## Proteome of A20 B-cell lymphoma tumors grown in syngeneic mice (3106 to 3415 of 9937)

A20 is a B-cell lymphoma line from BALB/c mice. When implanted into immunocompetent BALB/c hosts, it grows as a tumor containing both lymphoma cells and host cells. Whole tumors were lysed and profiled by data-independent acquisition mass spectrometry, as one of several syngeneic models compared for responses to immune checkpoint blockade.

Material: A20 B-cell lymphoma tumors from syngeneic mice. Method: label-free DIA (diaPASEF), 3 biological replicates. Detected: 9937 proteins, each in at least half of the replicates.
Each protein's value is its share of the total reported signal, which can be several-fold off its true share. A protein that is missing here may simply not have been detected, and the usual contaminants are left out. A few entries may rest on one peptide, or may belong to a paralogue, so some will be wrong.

3106. Transcriptional repressor p66-beta (Gatad2b): 39 ppm
3107. Bifunctional arginine demethylase and lysyl-hydroxylase JMJD6 (Jmjd6): 39 ppm
3108. Serine/threonine-protein phosphatase 2A 56 kDa regulatory subunit epsilon isoform (Ppp2r5e): 39 ppm
3109. Alpha-2-antiplasmin (Serpinf2): 39 ppm
3110. Importin subunit alpha-3 (Kpna4): 39 ppm
3111. Serum paraoxonase/arylesterase 2 (Pon2): 39 ppm
3112. Large subunit GTPase 1 homolog (Lsg1): 39 ppm
3113. Treacle protein (Tcof1): 39 ppm
3114. Serine hydrolase-like protein (Serhl): 39 ppm
3115. Transforming growth factor beta regulator 1 (Tbrg1): 39 ppm
3116. Tumor necrosis factor receptor superfamily member 5 (Cd40): 39 ppm
3117. Serine/threonine-protein kinase mTOR (Mtor): 39 ppm
3118. Thymocyte nuclear protein 1 (Thyn1): 39 ppm
3119. Kynurenine--oxoglutarate transaminase 3 (Kyat3): 39 ppm
3120. Arfaptin-1 (Arfip1): 39 ppm
3121. Pre-mRNA 3'-end-processing factor FIP1 (Fip1l1): 38 ppm
3122. Malonyl-CoA-acyl carrier protein transacylase, mitochondrial (Mcat): 38 ppm
3123. Mitochondrial intermediate peptidase (Mipep): 38 ppm
3124. Small ribosomal subunit protein mS26 (Mrps26): 38 ppm
3125. Histidine-rich glycoprotein (Hrg): 38 ppm
3126. Sigma non-opioid intracellular receptor 1 (Sigmar1): 38 ppm
3127. Serine/threonine-protein kinase D2 (Prkd2): 38 ppm
3128. PDZ and LIM domain protein 1 (Pdlim1): 38 ppm
3129. RalBP1-associated Eps domain-containing protein 1 (Reps1): 38 ppm
3130. Cullin-3 (Cul3): 38 ppm
3131. Serine-protein kinase ATM (Atm): 38 ppm
3132. COP9 signalosome complex subunit 7a (Cops7a): 38 ppm
3133. Abasic site processing protein HMCES (Hmces): 38 ppm
3134. tRNA (guanine(26)-N(2))-dimethyltransferase (Trmt1): 38 ppm
3135. Iron-sulfur cluster assembly 2 homolog, mitochondrial (Isca2): 38 ppm
3136. AP-1 complex subunit sigma-2 (Ap1s2): 38 ppm
3137. B-cell CLL/lymphoma 7 protein family member B (Bcl7b): 38 ppm
3138. Quinone oxidoreductase-like protein 1 (Cryzl1): 38 ppm
3139. Protein O-glucosyltransferase 1 (Poglut1): 38 ppm
3140. Proton-coupled zinc antiporter SLC30A5 (Slc30a5): 38 ppm
3141. Anaphase-promoting complex subunit 1 (Anapc1): 38 ppm
3142. Beta-hexosaminidase subunit alpha (Hexa): 38 ppm
3143. Neutral amino acid transporter A (Slc1a4): 38 ppm
3144. Probable thioesterase PNKD (Pnkd): 38 ppm
3145. DNA polymerase epsilon subunit 3 (Pole3): 38 ppm
3146. CLIP-associating protein 2 (Clasp2): 38 ppm
3147. Glycogenin-1 (Gyg1): 38 ppm
3148. Coiled-coil domain-containing protein 25 (Ccdc25): 38 ppm
3149. Keratin, type I cytoskeletal 19 (Krt19): 38 ppm
3150. Mitochondrial import inner membrane translocase subunit TIM14 (Dnajc19): 38 ppm
3151. E3 ubiquitin-protein ligase RBX1 (Rbx1): 38 ppm
3152. 2-methoxy-6-polyprenyl-1,4-benzoquinol methylase, mitochondrial (Coq5): 38 ppm
3153. FK506-binding protein 15 (Fkbp15): 38 ppm
3154. Serine/threonine-protein kinase TAO3 (Taok3): 38 ppm
3155. Actin nucleation-promoting factor WAS (Was): 38 ppm
3156. Ig kappa chain V-II region MOPC 511 (P01628): 38 ppm
3157. ATP-binding cassette sub-family C member 4 (Abcc4): 38 ppm
3158. Methyltransferase-like 26 (Mettl26): 38 ppm
3159. Nuclease EXOG, mitochondrial (Exog): 38 ppm
3160. Zinc finger and BTB domain-containing protein 11 (Zbtb11): 38 ppm
3161. Host cell factor 2 (Hcfc2): 38 ppm
3162. N-terminal kinase-like protein (Scyl1): 38 ppm
3163. Syntaxin-8 (Stx8): 38 ppm
3164. Small integral membrane protein 8 (Smim8): 38 ppm
3165. Protein virilizer homolog (Virma): 38 ppm
3166. Alpha-2-HS-glycoprotein (Ahsg): 38 ppm
3167. Endothelial differentiation-related factor 1 (Edf1): 38 ppm
3168. CWF19-like protein 1 (Cwf19l1): 38 ppm
3169. Choline kinase alpha (Chka): 38 ppm
3170. E3 ubiquitin-protein ligase DTX3L (Dtx3l): 38 ppm
3171. Large ribosomal subunit protein uL30m (Mrpl30): 38 ppm
3172. Calcineurin subunit B type 1 (Ppp3r1): 38 ppm
3173. Docking protein 3 (Dok3): 38 ppm
3174. Integrator complex subunit 9 (Ints9): 38 ppm
3175. Serine incorporator 1 (Serinc1): 37 ppm
3176. Alpha-(1,6)-fucosyltransferase (Fut8): 37 ppm
3177. Histidine--tRNA ligase, mitochondrial (Hars2): 37 ppm
3178. Protein phosphatase 1A (Ppm1a): 37 ppm
3179. Sodium/nucleoside cotransporter 2 (Slc28a2): 37 ppm
3180. Dihydroxyacetone phosphate acyltransferase (Gnpat): 37 ppm
3181. Septin-9 (Septin9): 37 ppm
3182. Protein YIPF4 (Yipf4): 37 ppm
3183. Rhomboid-related protein 2 (Rhbdl2): 37 ppm
3184. RNA polymerase-associated protein LEO1 (Leo1): 37 ppm
3185. PHD finger protein 6 (Phf6): 37 ppm
3186. Guanylate-binding protein 6 (Gbp6): 37 ppm
3187. 1-acyl-sn-glycerol-3-phosphate acyltransferase gamma (Agpat3): 37 ppm
3188. DNA polymerase beta (Polb): 37 ppm
3189. Cyclin-dependent kinase 5 (Cdk5): 37 ppm
3190. Golgi-resident adenosine 3',5'-bisphosphate 3'-phosphatase (Bpnt2): 37 ppm
3191. Programmed cell death protein 2 (Pdcd2): 37 ppm
3192. Testis-expressed protein 264 homolog (Tex264): 37 ppm
3193. Mitofusin-1 (Mfn1): 37 ppm
3194. D-aminoacyl-tRNA deacylase 1 (Dtd1): 37 ppm
3195. Phosphatidate cytidylyltransferase 2 (Cds2): 37 ppm
3196. GrpE protein homolog 2, mitochondrial (Grpel2): 37 ppm
3197. Ral GTPase-activating protein subunit alpha-1 (Ralgapa1): 37 ppm
3198. rRNA methyltransferase 1, mitochondrial (Mrm1): 37 ppm
3199. Septin-6 (Septin6): 37 ppm
3200. Ribonuclease P protein subunit p40 (Rpp40): 37 ppm
3201. Magnesium-dependent phosphatase 1 (Mdp1): 37 ppm
3202. Rho guanine nucleotide exchange factor 25 (Arhgef25): 37 ppm
3203. Guanine nucleotide-binding protein G(q) subunit alpha (Gnaq): 37 ppm
3204. Calmegin (Clgn): 37 ppm
3205. DNA repair protein SWI5 homolog (Swi5): 37 ppm
3206. Glycogen synthase kinase-3 beta (Gsk3b): 37 ppm
3207. DNA dC->dU-editing enzyme APOBEC-3 (Apobec3): 37 ppm
3208. Fanconi anemia group D2 protein homolog (Fancd2): 37 ppm
3209. Guanine nucleotide-binding protein-like 3-like protein (Gnl3l): 37 ppm
3210. Dr1-associated corepressor (Drap1): 37 ppm
3211. Aldehyde dehydrogenase family 3 member B1 (Aldh3b1): 37 ppm
3212. Small ribosomal subunit protein mS33 (Mrps33): 37 ppm
3213. C-Jun-amino-terminal kinase-interacting protein 4 (Spag9): 37 ppm
3214. H-2 class II histocompatibility antigen, E-K alpha chain (P04224): 37 ppm
3215. CCR4-NOT transcription complex subunit 8 (Cnot8): 37 ppm
3216. tRNA-specific adenosine deaminase 1 (Adat1): 37 ppm
3217. E3 ubiquitin-protein ligase RNF123 (Rnf123): 37 ppm
3218. Protein KTI12 homolog (Kti12): 37 ppm
3219. Thioredoxin-related transmembrane protein 4 (Tmx4): 37 ppm
3220. Prothrombin (F2): 37 ppm
3221. Ubiquinone biosynthesis monooxygenase COQ6, mitochondrial (Coq6): 37 ppm
3222. Vacuolar protein sorting-associated protein 51 homolog (Vps51): 37 ppm
3223. Dimethyladenosine transferase 1, mitochondrial (Tfb1m): 36 ppm
3224. Cyclin-A2 (Ccna2): 36 ppm
3225. STE20-like serine/threonine-protein kinase (Slk): 36 ppm
3226. Actin, cytoplasmic 2 (Actg1): 36 ppm
3227. Integrator complex subunit 4 (Ints4): 36 ppm
3228. Dynein axonemal assembly factor 5 (Dnaaf5): 36 ppm
3229. 2-hydroxyacyl-CoA lyase 2 (Ilvbl): 36 ppm
3230. Serine protease inhibitor A3M (Serpina3m): 36 ppm
3231. Glomulin (Glmn): 36 ppm
3232. Marginal zone B- and B1-cell-specific protein (Mzb1): 36 ppm
3233. Decorin (Dcn): 36 ppm
3234. Dual E2 ubiquitin-conjugating enzyme/E3 ubiquitin-protein ligase BIRC6 (Birc6): 36 ppm
3235. Nuclear nucleic acid-binding protein C1D (C1d): 36 ppm
3236. RWD domain-containing protein 1 (Rwdd1): 36 ppm
3237. Polyprenol dehydrogenase (Dhrsx): 36 ppm
3238. ATP-dependent RNA helicase DHX33 (Dhx33): 36 ppm
3239. Pre-mRNA-splicing regulator WTAP (Wtap): 36 ppm
3240. PDZ and LIM domain protein 2 (Pdlim2): 36 ppm
3241. Interferon regulatory factor 2-binding protein 2 (Irf2bp2): 36 ppm
3242. Ubiquitin-conjugating enzyme E2 A (Ube2a): 36 ppm
3243. Rho GTPase-activating protein 45 (Arhgap45): 36 ppm
3244. CCR4-NOT transcription complex subunit 3 (Cnot3): 36 ppm
3245. Exocyst complex component 4 (Exoc4): 36 ppm
3246. Arf-GAP with Rho-GAP domain, ANK repeat and PH domain-containing protein 1 (Arap1): 36 ppm
3247. Vesicle-associated membrane protein 7 (Vamp7): 36 ppm
3248. Fructose-bisphosphate aldolase C (Aldoc): 36 ppm
3249. Microtubule-associated protein RP/EB family member 2 (Mapre2): 36 ppm
3250. Signal-transducing adaptor protein 1 (Stap1): 36 ppm
3251. Smad nuclear-interacting protein 1 (Snip1): 36 ppm
3252. N-acetylglucosamine-6-sulfatase (Gns): 36 ppm
3253. 7-methylguanosine phosphate-specific 5'-nucleotidase (Nt5c3b): 36 ppm
3254. Glutamyl-tRNA(Gln) amidotransferase subunit B, mitochondrial (Gatb): 36 ppm
3255. Ran-binding protein 9 (Ranbp9): 36 ppm
3256. Prolyl-tRNA synthetase associated domain-containing protein 1 (Prorsd1): 36 ppm
3257. Melanoma inhibitory activity protein 2 (Mia2): 36 ppm
3258. Isoamyl acetate-hydrolyzing esterase 1 homolog (Iah1): 36 ppm
3259. Protein argonaute-1 (Ago1): 36 ppm
3260. Carnosine N-methyltransferase (Carnmt1): 36 ppm
3261. Nurim (Nrm): 36 ppm
3262. Probable ATP-dependent RNA helicase DDX20 (Ddx20): 36 ppm
3263. Calpain small subunit 1 (Capns1): 36 ppm
3264. Helicase-like transcription factor (Hltf): 36 ppm
3265. FAD synthase (Flad1): 36 ppm
3266. SAFB-like transcription modulator (Sltm): 36 ppm
3267. ADP-ribosyl cyclase/cyclic ADP-ribose hydrolase 1 (Cd38): 36 ppm
3268. Methylsterol monooxygenase 1 (Msmo1): 36 ppm
3269. Protocadherin 18 (Pcdh18): 36 ppm
3270. Baculoviral IAP repeat-containing protein 3 (Birc3): 36 ppm
3271. Iron-sulfur cluster assembly enzyme ISCU (Iscu): 36 ppm
3272. FAST kinase domain-containing protein 2, mitochondrial (Fastkd2): 36 ppm
3273. Reticulophagy regulator 3 (Retreg3): 36 ppm
3274. STARD3 N-terminal-like protein (Stard3nl): 36 ppm
3275. HCLS1-binding protein 3 (Hs1bp3): 36 ppm
3276. PAX3- and PAX7-binding protein 1 (Paxbp1): 36 ppm
3277. Hippocalcin-like protein 1 (Hpcal1): 36 ppm
3278. Ubiquilin-2 (Ubqln2): 36 ppm
3279. Dynactin subunit 1 (Dctn1): 36 ppm
3280. Beclin-1 (Becn1): 35 ppm
3281. Myotubularin-related protein 5 (Sbf1): 35 ppm
3282. GTPase IMAP family member 4 (Gimap4): 35 ppm
3283. Tumor necrosis factor alpha-induced protein 8 (Tnfaip8): 35 ppm
3284. Cyclin-H (Ccnh): 35 ppm
3285. tRNA (adenine(58)-N(1))-methyltransferase non-catalytic subunit TRM6 (Trmt6): 35 ppm
3286. BRISC complex subunit Abraxas 2 (Abraxas2): 35 ppm
3287. Tyrosine-protein kinase Yes (Yes1): 35 ppm
3288. Transcription factor BTF3 homolog 4 (Btf3l4): 35 ppm
3289. PIH1 domain-containing protein 1 (Pih1d1): 35 ppm
3290. Torsin-3A (Tor3a): 35 ppm
3291. Delta(3,5)-Delta(2,4)-dienoyl-CoA isomerase, mitochondrial (Ech1): 35 ppm
3292. Ubiquitin conjugation factor E4 A (Ube4a): 35 ppm
3293. E3 ubiquitin-protein ligase ARIH1 (Arih1): 35 ppm
3294. Ras-related protein Rap-2c (Rap2c): 35 ppm
3295. Ubiquitin conjugation factor E4 B (Ube4b): 35 ppm
3296. DNA-directed RNA polymerase I subunit RPA49 (Polr1e): 35 ppm
3297. Ribosome biogenesis protein NOP53 (Nop53): 35 ppm
3298. Glutamine amidotransferase-like class 1 domain-containing protein 1 (Gatd1): 35 ppm
3299. Neutrophil cytosol factor 4 (Ncf4): 35 ppm
3300. Histone chaperone ASF1A (Asf1a): 35 ppm
3301. ATP-binding cassette sub-family D member 1 (Abcd1): 35 ppm
3302. Vacuolar protein sorting-associated protein 52 homolog (Vps52): 35 ppm
3303. PDZ and LIM domain protein 5 (Pdlim5): 35 ppm
3304. Ras-related GTP-binding protein A (Rraga): 35 ppm
3305. Mitochondrial fission regulator 1-like (Mtfr1l): 35 ppm
3306. RNA polymerase II subunit A C-terminal domain phosphatase (Ctdp1): 35 ppm
3307. Transcriptional repressor p66 alpha (Gatad2a): 35 ppm
3308. Dol-P-Man:Man(7)GlcNAc(2)-PP-Dol alpha-1,6-mannosyltransferase (Alg12): 35 ppm
3309. General transcription factor IIE subunit 2 (Gtf2e2): 35 ppm
3310. AP-1 complex subunit sigma-3 (Ap1s3): 35 ppm
3311. Deoxyhypusine hydroxylase (Dohh): 35 ppm
3312. Condensin-2 complex subunit G2 (Ncapg2): 35 ppm
3313. Interferon-induced protein 44 (Ifi44): 35 ppm
3314. Protein C10 (Grcc10): 35 ppm
3315. CCR4-NOT transcription complex subunit 11 (Cnot11): 35 ppm
3316. Nuclear cap-binding protein subunit 3 (Ncbp3): 35 ppm
3317. B-cell receptor-associated protein 29 (Bcap29): 35 ppm
3318. Cadherin-4 (Cdh4): 35 ppm
3319. Trans-1,2-dihydrobenzene-1,2-diol dehydrogenase (Dhdh): 35 ppm
3320. Mitotic-spindle organizing protein 1 (Mzt1): 35 ppm
3321. Gamma-parvin (Parvg): 35 ppm
3322. Ceramide synthase 5 (Cers5): 35 ppm
3323. Poly [ADP-ribose] polymerase 2 (Parp2): 34 ppm
3324. E3 ubiquitin-protein ligase listerin (Ltn1): 34 ppm
3325. Casein kinase II subunit alpha' (Csnk2a2): 34 ppm
3326. NAD-dependent protein deacetylase sirtuin-2 (Sirt2): 34 ppm
3327. (E3-independent) E2 ubiquitin-conjugating enzyme UBE2O (Ube2o): 34 ppm
3328. Zinc transporter ZIP6 (Slc39a6): 34 ppm
3329. Putative phospholipase B-like 2 (Plbd2): 34 ppm
3330. Centrin-2 (Cetn2): 34 ppm
3331. CD2-associated protein (Cd2ap): 34 ppm
3332. Chromosome-associated kinesin KIF4 (Kif4): 34 ppm
3333. SH3 domain-binding protein 1 (Sh3bp1): 34 ppm
3334. VIP36-like protein (Lman2l): 34 ppm
3335. Protein NDRG1 (Ndrg1): 34 ppm
3336. Phosphopentomutase (Pgm2): 34 ppm
3337. Testis-expressed protein 30 (Tex30): 34 ppm
3338. Guanylate-binding protein 2 (Gbp2): 34 ppm
3339. Mitochondrial chaperone BCS1 (Bcs1l): 34 ppm
3340. General transcription factor IIH subunit 4 (Gtf2h4): 34 ppm
3341. Brefeldin A-inhibited guanine nucleotide-exchange protein 3 (Arfgef3): 34 ppm
3342. Cell division control protein 45 homolog (Cdc45): 34 ppm
3343. Elongation factor-like GTPase 1 (Efl1): 34 ppm
3344. Receptor-type tyrosine-protein phosphatase delta (Ptprd): 34 ppm
3345. Endoribonuclease LACTB2 (Lactb2): 34 ppm
3346. Poly(ADP-ribose) glycohydrolase (Parg): 34 ppm
3347. Malonyl-CoA decarboxylase, mitochondrial (Mlycd): 34 ppm
3348. MICOS complex subunit Mic25 (Chchd6): 34 ppm
3349. Integrator complex subunit 3 (Ints3): 34 ppm
3350. Reticulocalbin-2 (Rcn2): 34 ppm
3351. Amyloid beta A4 precursor protein-binding family B member 1-interacting protein (Apbb1ip): 34 ppm
3352. Serine/threonine-protein phosphatase 4 regulatory subunit 3B (Ppp4r3b): 34 ppm
3353. Integrator complex subunit 7 (Ints7): 34 ppm
3354. NF-kappa-B-repressing factor (Nkrf): 34 ppm
3355. Ribose-5-phosphate isomerase (Rpia): 34 ppm
3356. Zinc finger CCCH domain-containing protein 18 (Zc3h18): 34 ppm
3357. Bromodomain-containing protein 3 (Brd3): 34 ppm
3358. Ribonuclease P protein subunit p20 (Pop7): 34 ppm
3359. ADP-ribosylation factor GTPase-activating protein 1 (Arfgap1): 34 ppm
3360. 3'-5' exoribonuclease 1 (Eri1): 34 ppm
3361. DNA/RNA-binding protein KIN17 (Kin): 34 ppm
3362. Ras-related protein Rab-27A (Rab27a): 34 ppm
3363. Mannosyl-oligosaccharide 1,2-alpha-mannosidase IB (Man1a2): 34 ppm
3364. Capping protein, Arp2/3 and myosin-I linker protein 3 (Carmil3): 34 ppm
3365. ADP-ribosylation factor GTPase-activating protein 2 (Arfgap2): 34 ppm
3366. SH2B adapter protein 2 (Sh2b2): 34 ppm
3367. Delta(24)-sterol reductase (Dhcr24): 34 ppm
3368. Zinc finger HIT domain-containing protein 3 (Znhit3): 34 ppm
3369. Brefeldin A-inhibited guanine nucleotide-exchange protein 1 (Arfgef1): 34 ppm
3370. Leukocyte elastase inhibitor A (Serpinb1a): 34 ppm
3371. NPC intracellular cholesterol transporter 1 (Npc1): 34 ppm
3372. Protein arginine N-methyltransferase 3 (Prmt3): 34 ppm
3373. Shiftless antiviral inhibitor of ribosomal frameshifting protein homolog (Shfl): 34 ppm
3374. Large ribosomal subunit protein mL55 (Mrpl55): 33 ppm
3375. V-type proton ATPase 116 kDa subunit a 2 (Atp6v0a2): 33 ppm
3376. ADP-ribosylation factor-like protein 2 (Arl2): 33 ppm
3377. UPF0598 protein C8orf82 homolog (Q8VE95): 33 ppm
3378. Nuclear transcription factor Y subunit gamma (Nfyc): 33 ppm
3379. Guanine nucleotide-binding protein subunit beta-4 (Gnb4): 33 ppm
3380. Cyclin-G-associated kinase (Gak): 33 ppm
3381. Collagen alpha-1(XII) chain (Col12a1): 33 ppm
3382. Ribosome biogenesis protein SLX9 homolog (Slx9): 33 ppm
3383. Methylglutaconyl-CoA hydratase, mitochondrial (Auh): 33 ppm
3384. Huntingtin-interacting protein K (Hypk): 33 ppm
3385. Mitogen-activated protein kinase 10 (Mapk10): 33 ppm
3386. DNA polymerase delta subunit 2 (Pold2): 33 ppm
3387. Transmembrane protein 161A (Tmem161a): 33 ppm
3388. Galectin-3-binding protein (Lgals3bp): 33 ppm
3389. Synaptobrevin homolog YKT6 (Ykt6): 33 ppm
3390. DNA (cytosine-5)-methyltransferase 3A (Dnmt3a): 33 ppm
3391. NADH-ubiquinone oxidoreductase chain 5 (Mtnd5): 33 ppm
3392. Non-structural maintenance of chromosomes element 3 homolog (Nsmce3): 33 ppm
3393. Negative elongation factor D (Nelfcd): 33 ppm
3394. ER membrane protein complex subunit 10 (Emc10): 33 ppm
3395. Enhancer of mRNA-decapping protein 3 (Edc3): 33 ppm
3396. Glia maturation factor gamma (Gmfg): 33 ppm
3397. Transmembrane and ubiquitin-like domain-containing protein 1 (Tmub1): 33 ppm
3398. Mitochondrial import inner membrane translocase subunit Tim10 B (Timm10b): 33 ppm
3399. High affinity cationic amino acid transporter 1 (Slc7a1): 33 ppm
3400. Putative hydroxypyruvate isomerase (Hyi): 33 ppm
3401. Pseudouridylate synthase 7 homolog (Pus7): 33 ppm
3402. WW domain-binding protein 2 (Wbp2): 33 ppm
3403. HEAT repeat-containing protein 6 (Heatr6): 33 ppm
3404. Interferon-activable protein 204 (Ifi204): 33 ppm
3405. Phosphoacetylglucosamine mutase (Pgm3): 33 ppm
3406. Ephrin type-A receptor 7 (Epha7): 33 ppm
3407. 5-formyltetrahydrofolate cyclo-ligase (Mthfs): 33 ppm
3408. Transgelin-3 (Tagln3): 33 ppm
3409. Cytoplasmic dynein 1 light intermediate chain 2 (Dync1li2): 33 ppm
3410. AP-1 complex subunit gamma-like 2 (Ap1g2): 33 ppm
3411. C-type lectin domain family 12 member A (Clec12a): 33 ppm
3412. Serine/arginine repetitive matrix protein 2 (Srrm2): 33 ppm
3413. Charged multivesicular body protein 1a (Chmp1a): 33 ppm
3414. Protoporphyrinogen oxidase (Ppox): 33 ppm
3415. Arf-GAP with coiled-coil, ANK repeat and PH domain-containing protein 2 (Acap2): 33 ppm